## AKR1A1, Aldo-keto reductase family 1 member A1, Felis catus

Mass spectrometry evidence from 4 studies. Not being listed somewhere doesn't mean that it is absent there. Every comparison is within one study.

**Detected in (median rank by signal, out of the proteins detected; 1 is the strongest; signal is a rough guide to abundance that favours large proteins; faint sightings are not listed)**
  renal cortex	no. 170 of 2600 (1 study)
  renal medulla	no. 190 of 2400 (1 study)
  oocytes	no. 490 of 3200 (1 study)
  brain	no. 350 of 1300 (1 study)
  connective tissue	no. 640 of 1800 (1 study)
  skeletal muscle	no. 1400 of 2100 (1 study)